== ARMC6, Armadillo repeat containing 6 in Sus scrofa ==

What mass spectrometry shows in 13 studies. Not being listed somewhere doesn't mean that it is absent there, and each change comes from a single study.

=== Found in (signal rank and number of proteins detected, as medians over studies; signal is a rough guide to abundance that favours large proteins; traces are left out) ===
• caudate nucleus | rank 1600 of 5100 (1 study)
• IPEC-J2 cells | rank 1100 of 2000 (1 study)
• duodenum | rank 1500 of 3500 (1 study)
• IPEC-J2 cells (Sus scrofa with Salmonella enterica) | rank 1200 of 2100 (1 study)
• cerebral cortex | rank 1800 of 4600 (1 study)
• granulosa cells | rank 1800 of 3700 (2 studies, 1500 to 2000)
• pancreas | rank 2500 of 6500 (2 studies, 750 to 4300)
• cecum | rank 1900 of 3500 (1 study)
• liver | rank 2500 of 5600 (1 study)
• endometrium | rank 2400 of 5100 (1 study)
• lung | rank 2700 of 6100 (1 study)
• jejunum | rank 2100 of 3500 (1 study)
• stomach pylorus | rank 2000 of 3000 (1 study)
• proximal colon | rank 2400 of 3500 (1 study)
• anterior pituitary cells | rank 3600 of 6400 (1 study)
• left ventricle | rank 3400 of 5000 (1 study)
• pancreatic ductal organoids | rank 4500 of 8300 (1 study)